## Col22a1, Collagen type XXII alpha 1 chain, Rattus norvegicus

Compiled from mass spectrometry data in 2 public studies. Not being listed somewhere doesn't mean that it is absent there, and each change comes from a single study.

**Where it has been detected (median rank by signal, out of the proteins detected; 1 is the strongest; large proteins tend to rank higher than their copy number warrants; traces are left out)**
- spermatids: #610 of 4200 (1 study)
- spermatocytes: #640 of 4300 (1 study)
- testis: #2800 of 5600 (1 study)

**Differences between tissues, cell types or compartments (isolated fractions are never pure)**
- Rattus norvegicus; testis vs kidney: quantified only in testis (n=4)